## Escherichia coli Nitrite reductase (NADH) large subunit (nirB)

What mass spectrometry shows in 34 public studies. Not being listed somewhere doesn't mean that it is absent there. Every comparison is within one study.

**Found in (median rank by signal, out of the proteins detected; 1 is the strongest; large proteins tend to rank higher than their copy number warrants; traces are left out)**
cultured cells (Escherichia coli with Escherichia virus T7) | rank 680 of 2700 (1 study)
cultured cells | rank 590 of 2000 (25 studies, middle half 380 to 920)
cultured cells (Escherichia coli with Eggerthella lenta) | rank 520 of 1300 (1 study)
cultured cells (Escherichia coli with Escherichia phage hildybeyeler) | rank 920 of 2400 (1 study)
biofilm | rank 1000 of 2100 (2 studies, 810 to 1200)
SNU-C5 cells (Homo sapiens with Escherichia coli) | rank 4300 of 9100 (1 study)

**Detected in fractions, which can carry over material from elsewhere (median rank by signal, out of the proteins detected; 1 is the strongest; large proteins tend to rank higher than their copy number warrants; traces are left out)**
cultured cells, membrane vesicles, gradient fraction 8 | rank 120 of 2000 (1 study)
cultured cells, membrane vesicles | rank 130 of 1500 (1 study)
cultured cells, membrane vesicles, gradient fraction 10 | rank 120 of 1100 (1 study)
cultured cells, membrane vesicles, gradient fraction 2 | rank 110 of 760 (1 study)
cultured cells, membrane vesicles, gradient fraction 11 | rank 180 of 1900 (1 study)
cultured cells, membrane vesicles, gradient fraction 7 | rank 190 of 2000 (1 study)
cultured cells, membranes | rank 230 of 2000 (1 study)
cultured cells, membrane vesicles, gradient fraction 6 | rank 260 of 2000 (1 study)
cultured cells, membrane vesicles, gradient fraction 3 | rank 270 of 1600 (1 study)
cultured cells, membrane vesicles, gradient fraction 5 | rank 330 of 2000 (1 study)
cultured cells, membrane vesicles, gradient fraction 4 | rank 340 of 2000 (1 study)

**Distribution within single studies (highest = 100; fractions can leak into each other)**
fractions of cultured cells: membrane vesicles, gradient fraction 8 100, membrane vesicles 96, membrane vesicles, gradient fraction 2 83, membrane vesicles, gradient fraction 10 82, down to membrane vesicles, gradient fraction 5 51

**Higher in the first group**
tusA deletion vs wild type, in Escherichia coli BW25113 cells grown anaerobically in LB with nitrate: 1.6x (n=3)
EPEC-0 infection (2 h) vs uninfected, in human SNU-C5 colorectal cancer cells: 3.6x (n=2)
EPEC-1 infection (2 h) vs uninfected, in human SNU-C5 colorectal cancer cells: 14x (n=2)
EPEC-2 infection (2 h) vs uninfected, in human SNU-C5 colorectal cancer cells: 15x (n=2)
EPEC-1 TirAA infection (2 h) vs uninfected, in human SNU-C5 colorectal cancer cells: 20x (n=2)

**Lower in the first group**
L31 deletion vs wild type, in Escherichia coli K-12 MG1655 cells: 5.1x (n=3)
dnaKJ deletion vs wild type, in Escherichia coli MG1655 cells grown in LB: 2.8x (n=2)
dnaKJ and lon deletion vs wild type, in Escherichia coli MG1655 cells grown in LB: 3.7x (n=2)
CP4-57 prophage deletion vs wild type, mid-log in LB, in Escherichia coli BW25113 cultures: 2x (n=3)
ssrA deletion vs wild type, mid-log in LB, in Escherichia coli BW25113 cultures: 2.3x (n=3)
ssrA deletion vs wild type, both with pMW118 vector, in Escherichia coli BW25113 cultures carrying the pMW118 vector: 4x (n=3)
CP4-57 prophage deletion vs wild type, mid-log in LB, in Escherichia coli MG1655 cultures: 3.1x (n=3)
ssrA deletion vs wild type, mid-log in LB, in Escherichia coli MG1655 cultures: 2.1x (n=3)
valine added vs no addition, editing-deficient IleRS with clpB deletion, in Escherichia coli K-12 cells: quantified only in ed dclpB blank (n=4)
norvaline added vs no addition, editing-deficient IleRS with clpB deletion, in Escherichia coli K-12 cells: quantified only in ed dclpB blank (n=4)
human serum vs RPMI medium, 2 h, in Escherichia coli clinical strain B36 cells: 3.4x (n=6)
human serum vs RPMI medium, 2 h, in Escherichia coli clinical strain MS14384 cells: 3.4x (n=6)
human serum vs RPMI medium, 2 h, in Escherichia coli clinical strain MS14387 cells: 4.2x (n=6)
aerobic vs anaerobic growth, wild type, in uropathogenic Escherichia coli CFT073 cells grown in MOPS glucose minimal medium: 180x (n=3)
fur deletion vs wild type, anaerobic growth, in Escherichia coli K-12 MG1655 cells grown in MOPS glucose minimal medium: 2.1x (n=3)
aerobic vs anaerobic growth, wild type, in Escherichia coli K-12 MG1655 cells grown in MOPS glucose minimal medium: 30x (n=3)
0.95 mM glyphosate from start (chronic) vs vehicle control, in Escherichia coli K-12 MG1655 cultures in minimal medium: 1.6x (n=3)
tolC ybjP double deletion vs wild type, stationary phase, in Escherichia coli BW25113 cells grown in Mueller Hinton broth, stationary phase: 2.2x (n=3)

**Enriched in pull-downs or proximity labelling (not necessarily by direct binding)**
PL15 probe enrichment vs DMSO, in probe-labelled proteins enriched from live Escherichia coli K12 ΔpdxJ cells: 2.6x (n=3)

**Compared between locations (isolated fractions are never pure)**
outer membrane vesicles vs parent whole bacteria, in Escherichia coli cultured cells: 5.1x lower (n=3)